Homo sapiens EEF2, Elongation factor 2 (entries 1 to 271 of 1627)

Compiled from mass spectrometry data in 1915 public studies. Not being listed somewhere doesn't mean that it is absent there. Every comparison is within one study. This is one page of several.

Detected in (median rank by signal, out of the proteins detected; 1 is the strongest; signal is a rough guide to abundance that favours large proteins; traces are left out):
• low-grade serous ovarian cancer cells: rank 2 of 3400 (1 study)
• OSU-CLL cells: rank 1 of 840 (1 study)
• HFFF2 cells (Homo sapiens with Human betaherpesvirus 5): rank 4 of 6800 (1 study)
• OCI-AML5 cells: rank 4 of 5900 (1 study)
• OCI-Ly1 cells: rank 5 of 7900 (1 study)
• A673 cells: rank 4 of 5900 (2 studies, 3 to 6)
• SaOS-2 cells: rank 4 of 5400 (2 studies, 2 to 7)
• SD-1 cells: rank 5 of 5700 (1 study)
• NLF cells: rank 4 of 3600 (1 study)
• SCaBER cells: rank 5 of 5400 (1 study)
• 293T cells: rank 5 of 5400 (2 studies, 4 to 6)
• Flp-In 293 cells: rank 6 of 7700 (1 study)
• urothelial cells (Homo sapiens with BK polyomavirus): rank 6 of 7500 (1 study)
• 1BR3-hTERT cells: rank 6 of 7400 (1 study)
• giant cell tumor of bone cells: rank 6 of 7000 (1 study)
• NCI-H929 cells: rank 7 of 8500 (1 study)
• 293T cells (Homo sapiens with Severe acute respiratory syndrome coronavirus 2): rank 7 of 7600 (1 study)
• JeKo-1 cells: rank 6 of 5500 (1 study)
• urothelial cells: rank 7 of 7500 (1 study)
• THP-1 macrophages (Homo sapiens with Vaccinia virus): rank 7 of 7200 (1 study)
• osteosarcoma cells: rank 7 of 7100 (1 study)
• TEX cells: rank 7 of 6800 (1 study)
• U-937 cells: rank 6 of 4900 (7 studies, 2 to 20)
• fibroblasts (Homo sapiens with human cytomegalovirus): rank 7 of 6600 (1 study)
• T2 cells: rank 6 of 4700 (1 study)
• RC-K8 cells: rank 8 of 7800 (1 study)
• KG-1a cells: rank 7 of 6000 (1 study)
• 92-1 cells: rank 5 of 2900 (1 study)
• renal proximal tubular epithelial cells (Homo sapiens with BK polyomavirus): rank 8 of 7500 (1 study)
• SK-N-BE(2) cells (Homo sapiens with Human alphaherpesvirus 3): rank 7 of 5600 (1 study)
• OECM-1 cells: rank 8 of 6700 (1 study)
• JJN-3 cells: rank 9 of 8400 (1 study)
• Ewing sarcoma xenograft tumors (Homo sapiens with Mus musculus): rank 8 of 5600 (1 study)
• SNU-423 cells: rank 9 of 6600 (1 study)
• NBL-S cells: rank 7 of 3900 (1 study)
• epithelial cells: rank 6 of 2900 (1 study)
• CHME3 cells: rank 7 of 3800 (1 study)
• kidney tubular epithelial cells: rank 11 of 9200 (1 study)
• SNU-C5 cells (Homo sapiens with Escherichia coli): rank 11 of 9100 (1 study)
• 1321N1 cells: rank 12 of 11000 (1 study)
• iPS cells: rank 7 of 3400 (5 studies, 6 to 57)
• SNU-C5 cells: rank 11 of 8000 (1 study)
• EOL-1 cells: rank 10 of 5900 (1 study)
• HaCaT cells (Homo sapiens with Human alphaherpesvirus 1): rank 10 of 5800 (1 study)
• HFFF-TERT fibroblasts (Homo sapiens with Vaccinia virus): rank 11 of 6900 (2 studies, 8 to 14)
• U1 cells (Homo sapiens with Human immunodeficiency virus 1): rank 11 of 6400 (1 study)
• renal proximal tubular epithelial cells: rank 12 of 7500 (1 study)
• HEK293T cells (Homo sapiens with Human immunodeficiency virus 2): rank 4 of 820 (1 study)
• SQ20B cells: rank 8 of 3200 (1 study)
• HEK293T cells (Homo sapiens with Human immunodeficiency virus 1): rank 4 of 800 (1 study)
• THP-1 cells (Homo sapiens with Semliki Forest virus): rank 10 of 4900 (1 study)
• placenta barrier model: rank 12 of 7000 (1 study)
• LS180 cells: rank 15 of 11000 (1 study)
• SIG-M5 cells: rank 11 of 5800 (1 study)
• NALM-6 cells: rank 13 of 8100 (1 study)
• OCI-AML2 cells: rank 10 of 5200 (2 studies, 8 to 13)
• NCI-H1975 cells: rank 11 of 5500 (2 studies)
• 786-O cells: rank 6 of 1600 (3 studies, 6 to 13)
• KBM-7 cells: rank 13 of 7500 (1 study)
• A431/CCKBR cells: rank 9 of 3500 (1 study)
• RKO cells: rank 11 of 5200 (9 studies, middle half 6 to 13)
• cancer cell lines: rank 13 of 6900 (2 studies, 8 to 18)
• 2102Ep cells: rank 9 of 3200 (1 study)
• Hep3B2.1-7 cells: rank 13 of 6600 (1 study)
• HCT116 cells: rank 12 of 5100 (34 studies, middle half 9 to 19)
• lung microvascular endothelial cells: rank 11 of 4600 (1 study)
• HFFF-TERT fibroblasts: rank 14 of 6900 (2 studies, 8 to 19)
• H9 embryonic stem cells: rank 11 of 4600 (1 study)
• cultured cancer cells: rank 15 of 8300 (1 study)
• WM239A cells: rank 14 of 7200 (1 study)
• ovarian clear cell carcinoma cells: rank 13 of 6100 (1 study)
• KG-1 cells: rank 13 of 6000 (1 study)
• SKM-1 cells: rank 13 of 6000 (1 study)
• MM6 cells: rank 13 of 5900 (1 study)
• HAP1 cells: rank 14 of 7000 (12 studies, middle half 5 to 33)
• SK-MEL-28 cells: rank 14 of 7000 (2 studies, 7 to 22)
• MCF7 and T47D cells: rank 15 of 7400 (1 study)
• fibroblasts (Homo sapiens with Murine respirovirus): rank 15 of 7300 (1 study)
• NCH82 cells: rank 9 of 2600 (1 study)
• HFFF-TERT fibroblasts (Homo sapiens with Human betaherpesvirus 5): rank 15 of 7000 (2 studies, 10 to 20)
• MEL202 R625G-DEG cells: rank 16 of 7900 (1 study)
• PSN1 cells: rank 17 of 8900 (1 study)
• A1847 cells: rank 12 of 4400 (1 study)
• differentiated neural progenitor cells: rank 14 of 5900 (1 study)
• OCI-AML3 cells: rank 12 of 4300 (3 studies, 4 to 31)
• SeAx cells: rank 11 of 3500 (1 study)
• tumor pericytes: rank 14 of 5600 (1 study)
• A549 cells (Homo sapiens with Simian adenovirus Y25 with Severe acute respiratory syndrome coronavirus 2): rank 15 of 6400 (1 study)
• NCI-H1568 cells: rank 16 of 7200 (1 study)
• KMS-34 cells: rank 13 of 4700 (1 study)
• GSC456 glioblastoma stem cells: rank 16 of 7000 (1 study)
• SCC61 cells: rank 11 of 3300 (1 study)
• Huh7 cells (Homo sapiens with MERS coronavirus): rank 16 of 6900 (1 study)
• liver sinusoidal endothelial cells: rank 16 of 6800 (1 study)
• Mono-Mac-6 cells: rank 15 of 6000 (1 study)
• SUM159PT cells: rank 14 of 5600 (6 studies, 7 to 58)
• GAMG cells: rank 16 of 7000 (2 studies, 11 to 22)
• lymphoma cell lines: rank 19 of 9100 (1 study)
• pluripotent stem cells: rank 15 of 5600 (1 study)
• BJ-5ta cells: rank 16 of 6400 (1 study)
• WaGa cells (Homo sapiens with Merkel cell polyomavirus): rank 13 of 4200 (1 study)
• NT2-D1 cells: rank 14 of 4800 (1 study)
• SK-MEL-147 cells: rank 18 of 8000 (1 study)
• GP2d cells: rank 16 of 6200 (1 study)
• LNCaP AI cells: rank 17 of 6700 (1 study)
• LNCaP-abl cells: rank 9 of 1900 (1 study)
• AC16 cells (Homo sapiens with Severe acute respiratory syndrome coronavirus 2): rank 14 of 4400 (1 study)
• MV4-11 cells: rank 17 of 6300 (6 studies, 2 to 54)
• mammary epithelial and breast cancer cell lines: rank 14 of 4300 (1 study)
• bladder cancer cell lines: rank 15 of 4900 (1 study)
• RD cells (Homo sapiens with Enterovirus A71): rank 11 of 2600 (1 study)
• OKF6/TERT1 cells: rank 14 of 4100 (1 study)
• limbal epithelial stem cells: rank 14 of 4100 (1 study)
• induced pluripotent stem cells: rank 18 of 7000 (20 studies, middle half 12 to 31)
• HCCLM3 cells: rank 17 of 5800 (1 study)
• Ramos cells: rank 15 of 4500 (5 studies, 7 to 38)
• OCI cells: rank 12 of 2900 (1 study)
• lymphoblastoid cells: rank 14 of 3600 (2 studies, 10 to 17)
• UM-UC-3 cells: rank 14 of 4100 (2 studies, 11 to 18)
• SKOV3-IP1 cells: rank 18 of 6300 (1 study)
• SCC13 cells: rank 15 of 4400 (1 study)
• HL-60 cells: rank 16 of 4600 (6 studies, 2 to 68)
• low-grade serous ovarian carcinoma cell lines: rank 17 of 5500 (1 study)
• UPMD2 cells: rank 13 of 3200 (1 study)
• luminal progenitor cells: rank 18 of 5800 (1 study)
• Huh7 cells (Homo sapiens with SARS coronavirus): rank 19 of 6500 (1 study)
• cervical squamous cell carcinoma cells: rank 19 of 6300 (1 study)
• Kasumi-1 cells: rank 16 of 4500 (3 studies, 12 to 16)
• MDA-MB-231-LM2 cells: rank 18 of 5600 (1 study)
• WM-266-4 cells: rank 12 of 2500 (1 study)
• KM12C cells: rank 20 of 6800 (1 study)
• Ewing sarcoma cells: rank 21 of 7300 (1 study)
• MRC-5 cells (Homo sapiens with Simian adenovirus Y25 with Severe acute respiratory syndrome coronavirus 2): rank 19 of 5900 (1 study)
• HEK293T cells: rank 17 of 4700 (50 studies, middle half 8 to 33)
• MOLT-4 cells: rank 18 of 5600 (2 studies, 11 to 26)
• CHLA-266 cells: rank 13 of 2700 (1 study)
• SK-MEL-239 cells: rank 17 of 4700 (1 study)
• HEL92.1.7 cells: rank 19 of 5800 (1 study)
• RD cells: rank 22 of 7700 (2 studies, 10 to 34)
• PL-21 cells: rank 19 of 5700 (1 study)
• iPSC-derived myoblasts: rank 19 of 5700 (1 study)
• WPMY-1 cells: rank 14 of 3100 (1 study)
• bone marrow mesenchymal stem cells: rank 16 of 4000 (3 studies, 7 to 250)
• stem cell-derived cerebral organoids: rank 19 of 5600 (1 study)
• H4 neuroglioma cells: rank 15 of 3500 (1 study)
• SiHa cells (Homo sapiens with Human papillomavirus type 16): rank 16 of 3900 (1 study)
• MKL-1 cells (Homo sapiens with Merkel cell polyomavirus): rank 16 of 3900 (1 study)
• LN-229 cells: rank 12 of 2000 (2 studies, 9 to 14)
• DLD-1 cells: rank 16 of 3800 (9 studies, middle half 10 to 28)
• T-ALL cells: rank 18 of 4800 (2 studies, 17 to 19)
• hTERT RPE-1 cells: rank 22 of 7100 (3 studies, 19 to 47)
• UT-7 cells: rank 20 of 5900 (1 study)
• pancreatic duct-like organoids: rank 19 of 5200 (2 studies, 13 to 25)
• DKFZ-BT40 cells: rank 20 of 5600 (1 study)
• mesenchymal stem cells: rank 18 of 4800 (4 studies, 9 to 150)
• MDA-MB-468 cells: rank 20 of 5600 (5 studies, 13 to 25)
• NCI-H838 cells: rank 15 of 3100 (1 study)
• Caco-2 cells: rank 18 of 4500 (7 studies, 9 to 59)
• HEK293 cells: rank 20 of 5300 (54 studies, middle half 9 to 31)
• LS1034 cells: rank 24 of 7900 (1 study)
• SK-MEL-2 cells: rank 22 of 6600 (1 study)
• PLB-985 cells: rank 21 of 5900 (1 study)
• T-REx-293 cells: rank 23 of 7100 (2 studies, 11 to 35)
• RS4;11 cells: rank 21 of 5800 (1 study)
• ML-2 cells: rank 21 of 5800 (1 study)
• lentoid bodies: rank 26 of 8700 (1 study)
• SK-N-SH cells (Homo sapiens with Severe acute respiratory syndrome coronavirus 2): rank 19 of 4600 (1 study)
• LM2 cells: rank 24 of 7400 (1 study)
• MIA PaCa-2 cells: rank 20 of 5100 (13 studies, middle half 15 to 25)
• CCRF-CEM cells: rank 17 of 3600 (1 study)
• HT-1080 cells: rank 20 of 5000 (5 studies, 8 to 40)
• osteoblasts: rank 24 of 7100 (1 study)
• SET-2 cells: rank 22 of 5900 (1 study)
• brain microvascular endothelial cells: rank 20 of 4900 (5 studies, 15 to 85)
• SW1990 cells: rank 24 of 7000 (1 study)
• NCI-H2030 cells: rank 22 of 5600 (2 studies, 18 to 25)
• pancreatic cancer cell lines: rank 17 of 3500 (1 study)
• Caco-2 cells (Homo sapiens with Severe acute respiratory syndrome coronavirus 2): rank 20 of 5100 (4 studies, 20 to 23)
• MelJuSo cells: rank 20 of 5000 (2 studies, 20 to 21)
• HFFF-TERT fibroblasts (Homo sapiens with human cytomegalovirus): rank 22 of 5800 (1 study)
• N/TERT keratinocytes: rank 20 of 4700 (1 study)
• BT40 cells: rank 20 of 4600 (1 study)
• C1R cells: rank 14 of 2200 (1 study)
• intestinal epithelial cell monolayers: rank 22 of 5500 (1 study)
• CD4+CCR6+ T cells: rank 21 of 5000 (1 study)
• neuroepithelial stem cells: rank 17 of 3200 (1 study)
• H226 cells: rank 17 of 3100 (1 study)
• fibroblasts: rank 23 of 5700 (6 studies, 16 to 86)
• SF188 cells: rank 16 of 2800 (1 study)
• Tig120 fibroblasts: rank 18 of 3500 (1 study)
• KM12L4a cells: rank 23 of 5600 (1 study)
• A549 cells (Homo sapiens with Human adenovirus C serotype 5): rank 23 of 5600 (1 study)
• C-28/I2 cells: rank 19 of 3800 (1 study)
• Expi293F cells: rank 18 of 3400 (1 study)
• HBEC3-KT cells: rank 21 of 4600 (1 study)
• NCI-H292 cells: rank 14 of 2000 (1 study)
• NCI-H1650 cells: rank 18 of 3300 (1 study)
• LUHMES cells: rank 22 of 4700 (2 studies, 7 to 36)
• A-498 cells: rank 23 of 5300 (2 studies)
• JSQ-3 cells: rank 18 of 3300 (1 study)
• HEK293 Flp-In cells: rank 29 of 8400 (1 study)
• HPDE cells: rank 16 of 2500 (1 study)
• A549-ACE2 cells (Homo sapiens with Severe acute respiratory syndrome coronavirus 2): rank 24 of 5700 (3 studies, 10 to 56)
• BxPC-3 cells: rank 17 of 2800 (4 studies, 9 to 25)
• LNCaP cells: rank 22 of 5000 (8 studies, middle half 15 to 42)
• LPS141 cells: rank 26 of 6600 (1 study)
• A375 cells: rank 24 of 5600 (16 studies, middle half 16 to 58)
• BJ fibroblasts: rank 16 of 2500 (1 study)
• CD34+ hematopoietic stem/progenitor cells: rank 27 of 7000 (1 study)
• QBI-293 cells: rank 27 of 7000 (1 study)
• colorectal cancer organoids: rank 22 of 4600 (4 studies, 12 to 53)
• SW620 cells: rank 23 of 5000 (6 studies, 10 to 70)
• HUVEC-CS cells: rank 25 of 5900 (1 study)
• MM.1S cells: rank 24 of 5600 (8 studies, middle half 14 to 30)
• Hs 578T cells: rank 24 of 5600 (2 studies, 13 to 36)
• mesangial cells: rank 27 of 6800 (1 study)
• MO3.13 cells: rank 14 of 1800 (4 studies, 2 to 18)
• MOLT-16 cells: rank 19 of 3400 (1 study)
• PNT1A cells: rank 24 of 5300 (1 study)
• SEM cells: rank 30 of 8100 (1 study)
• ACH-3P cells: rank 17 of 2600 (1 study)
• endothelial cells: rank 22 of 4300 (1 study)
• prostate tumor xenograft: rank 13 of 1500 (1 study)
• MRC-5 cells: rank 20 of 3500 (3 studies, 13 to 66)
• dermal lymphatic endothelial cells: rank 23 of 4600 (1 study)
• Huh7 cells (Homo sapiens with Severe acute respiratory syndrome coronavirus 2): rank 26 of 5900 (2 studies)
• MKN cells: rank 16 of 2200 (1 study)
• iPSC-derived neural cells: rank 31 of 8300 (1 study)
• ME-1 cells: rank 26 of 5800 (1 study)
• BT-549 cells: rank 26 of 5900 (4 studies, 13 to 65)
• KARPAS-45 cells: rank 20 of 3400 (1 study)
• stem cell-derived cardiomyocyte aggregates: rank 22 of 4000 (1 study)
• pancreas: rank 21 of 3600 (6 studies, 16 to 190)
• HFFF2 cells: rank 29 of 6700 (1 study)
• embryonic stem cells: rank 30 of 7100 (6 studies, 6 to 120)
• Huh7 cells: rank 29 of 6500 (14 studies, middle half 11 to 70)
• BE(2)-C cells: rank 26 of 5400 (2 studies, 18 to 35)
• cancer-associated fibroblasts: rank 30 of 6700 (2 studies, 20 to 39)
• THP-1 cells (Homo sapiens with Mycobacterium marinum): rank 20 of 3100 (1 study)
• ECRF24 cells: rank 21 of 3300 (1 study)
• Panc 10.05 cells: rank 27 of 5500 (1 study)
• iPSC-derived neuronal cells: rank 32 of 7600 (1 study)
• skin fibroblasts: rank 23 of 3900 (10 studies, middle half 21 to 48)
• naive T cells: rank 27 of 5400 (1 study)
• RPE1 cells: rank 20 of 3000 (6 studies, 9 to 35)
• HFE145 cells: rank 18 of 2400 (1 study)
• UPMM3 cells: rank 21 of 3200 (1 study)
• HPNE cells: rank 19 of 2600 (2 studies, 12 to 26)
• MCF7 cells: rank 24 of 4100 (38 studies, middle half 16 to 38)
• DU145 cells: rank 30 of 6200 (2 studies, 14 to 45)
• H1299 cells: rank 32 of 7300 (3 studies, 9 to 36)
• activated CD4+ T cells: rank 22 of 3400 (1 study)
• MD55A3 cells: rank 33 of 7700 (1 study)
• podocytes: rank 20 of 2700 (2 studies, 19 to 20)
• Jurkat cells: rank 25 of 4400 (19 studies, middle half 13 to 56)
• LS174T cells: rank 26 of 4700 (2 studies, 11 to 41)
• COR-L24 cells: rank 35 of 8500 (1 study)
• Flp-In T-REx 293 cells: rank 35 of 8300 (1 study)
• Huh-7 Lunet cells: rank 20 of 2700 (1 study)
• SW480 cells: rank 31 of 6500 (9 studies, middle half 22 to 60)
• RERF-LC-KJ cells: rank 22 of 3300 (1 study)
• ChiPS4 cells: rank 24 of 3900 (1 study)
• NCI-H23 cells: rank 28 of 5400 (2 studies, 22 to 35)
• BLM cells: rank 34 of 7700 (1 study)
• Ishikawa cells: rank 28 of 5400 (2 studies, 15 to 42)
• enteroids: rank 31 of 6300 (1 study)
• choroid plexus organoids: rank 31 of 6300 (1 study)
• H292 cells: rank 16 of 1700 (1 study)
• A549 cells (Homo sapiens with Influenza A virus): rank 33 of 7100 (4 studies, 28 to 63)
• NB1 cells: rank 36 of 8300 (2 studies, 9 to 63)
• SK-N-BE(2) cells: rank 32 of 6600 (2 studies, 10 to 54)